**Nuclear pore complex protein Nup88 (Nup88), Rattus norvegicus [O08658]**

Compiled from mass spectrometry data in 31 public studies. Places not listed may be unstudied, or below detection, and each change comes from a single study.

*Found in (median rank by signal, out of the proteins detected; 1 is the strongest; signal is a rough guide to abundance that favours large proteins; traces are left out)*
- heart primordium — no. 1200 of 7200 (1 study)
- R28 cells — no. 930 of 4200 (1 study)
- primitive heart tube — no. 1400 of 7100 (1 study)
- INS-1E cells — no. 1600 of 6300 (2 studies, 1400 to 1800)
- INS-1 832/13 cells — no. 1200 of 3200 (1 study)
- bone marrow mesenchymal stromal cells — no. 1800 of 7300 (1 study)
- INS-1 cells — no. 1600 of 5000 (1 study)
- spleen — no. 1200 of 2600 (1 study)
- atrial cardiomyocytes — no. 1600 of 4400 (1 study)
- thymus — no. 1700 of 3800 (1 study)
- RCS cells — no. 1700 of 3400 (1 study)
- NR8383 cells — no. 2400 of 6000 (1 study)
- testis — no. 1700 of 2900 (3 studies, 1400 to 3200)
- kidney — no. 2800 of 7300 (3 studies, 1700 to 2900)
- neurointermediate lobe of pituitary — no. 2900 of 7400 (2 studies, 2600 to 3300)
- PC12 cells — no. 1800 of 2700 (2 studies, 1300 to 2300)
- submandibular gland — no. 2500 of 4700 (1 study)
- lateral septum — no. 2400 of 3800 (1 study)
- lung — no. 3500 of 7600 (2 studies, 3400 to 3500)
- cardiomyocytes — no. 3000 of 5500 (1 study)
- astrocytes — no. 2500 of 3700 (1 study)
- cerebellum molecular layer — no. 3000 of 5100 (1 study)
- spinal cord — no. 3400 of 5700 (2 studies, 2300 to 4400)
- glomerulus — no. 3600 of 6200 (1 study)
- cultured neuronal cells — no. 3600 of 6300 (1 study)
- heart — no. 3800 of 6500 (2 studies, 3700 to 4000)
- kidney tubules — no. 3900 of 5900 (1 study)

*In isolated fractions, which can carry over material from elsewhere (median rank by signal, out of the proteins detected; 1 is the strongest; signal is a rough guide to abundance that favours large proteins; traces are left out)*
- INS-1E cells, nucleus — no. 270 of 9300 (1 study)

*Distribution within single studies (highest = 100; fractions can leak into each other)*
- fractions of INS-1E cells: nucleus 100, whole 6, cytoplasm 5, membranes 1

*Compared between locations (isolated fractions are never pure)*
- Rattus norvegicus INS-1E cells; cytoplasm vs total lysate: 1.8-fold lower (n=3)
- Rattus norvegicus INS-1E cells; membrane fraction vs total lysate: 11-fold lower (n=3)
- Rattus norvegicus INS-1E cells; nucleus vs total lysate: 15-fold higher (n=3)